AP3M2, AP-3 complex subunit mu-2, Macaca mulatta [G7MZ72]

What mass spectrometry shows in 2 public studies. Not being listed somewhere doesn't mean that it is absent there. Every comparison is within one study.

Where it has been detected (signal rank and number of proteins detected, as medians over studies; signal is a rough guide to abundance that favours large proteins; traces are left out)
* cecum; no. 560 of 6500 (1 study)
* thymus; no. 640 of 6800 (1 study)
* superior temporal gyrus; no. 920 of 6000 (1 study)
* frontal pole; no. 920 of 6000 (1 study)
* hippocampus; no. 1000 of 5800 (1 study)
* supramarginal gyrus; no. 1100 of 6200 (1 study)
* hypothalamus; no. 1300 of 6100 (1 study)
* kidney; no. 1500 of 5900 (1 study)
* entorhinal cortex; no. 800 of 1300 (1 study)
* pituitary gland; no. 2100 of 7200 (1 study)
* aortic arch; no. 2400 of 4800 (1 study)
* spleen; no. 3000 of 6400 (1 study)
* stomach; no. 3800 of 6600 (1 study)